Title: Stromal cell-derived factor 1 (Cxcl12) in Mus musculus [P40224]

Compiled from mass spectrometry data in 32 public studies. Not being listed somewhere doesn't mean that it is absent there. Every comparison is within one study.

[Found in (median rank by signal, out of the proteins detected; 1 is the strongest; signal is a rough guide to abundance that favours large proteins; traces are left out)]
* 3T3-L1 adipocytes; rank 470 of 3000 (1 study)
* skin fibroblasts; rank 1400 of 5400 (1 study)
* embryonic fibroblasts; rank 1700 of 5300 (8 studies, middle half 1500 to 2800)
* glomerulus; rank 2300 of 7400 (2 studies, 2200 to 2400)
* urine; rank 1200 of 2000 (1 study)
* bEnd.3 cells; rank 2300 of 5300 (2 studies, 1300 to 3400)
* cerebrospinal fluid; rank 1600 of 2400 (2 studies, 1300 to 1900)
* brain endothelial cells; rank 2700 of 5500 (1 study)
* lung fibroblasts; rank 3100 of 7100 (1 study)
* lung; rank 3400 of 7900 (3 studies, 1800 to 4900)
* spleen; rank 3600 of 8100 (3 studies, 3200 to 5100)
* thymus; rank 4600 of 8000 (1 study)
* fibroblasts; rank 5100 of 7900 (1 study)
* stomach; rank 5400 of 7700 (1 study)

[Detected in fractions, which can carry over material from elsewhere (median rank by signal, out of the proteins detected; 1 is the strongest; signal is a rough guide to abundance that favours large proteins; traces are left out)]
* blood serum, depleted of abundant proteins; rank 230 of 1700 (2 studies, 210 to 250)
* blood plasma, extracellular vesicles; rank 400 of 1500 (1 study)

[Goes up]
* 3T3-L1 adipocytes differentiated in culture; Lactobacillus reuteri lysate vs untreated, day 8 of differentiation: 1.7-fold (n=4)
* secreted proteins in concentrated culture supernatant of mouse 9091 pancreatic cancer cells; trametinib plus nintedanib (3 days) vs untreated: 4.9-fold (n=3)
* secreted proteins in concentrated culture supernatant of mouse 9091 pancreatic cancer cells; trametinib plus nintedanib (7 days) vs untreated: 2.4-fold (n=3)
* extracellular vesicles from mouse macrophage cultures; Ba-EVs (periodontitis model) vs control EVs: 2.2-fold (n=3)
* matrix vesicles isolated from extracellular matrix of MC3T3-E1 mouse osteoblast cultures; day 21 vs day 7 of osteogenic differentiation: 4.1-fold (n=3)

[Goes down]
* mouse brain endothelial bEnd.3 cells; 5 uM corticosterone (24 h) vs medium control: 2.1-fold (n=5)
* quiescent primary lung fibroblasts from mice, grown to confluence in culture; 450 mOsm/l medium vs 350 mOsm/l control, both at 37 °C: 1.8-fold (n=2)
* quiescent primary lung fibroblasts from mice, grown to confluence in culture; 32 °C vs 37 °C, both in 350 mOsm/l medium: 2.3-fold (n=2)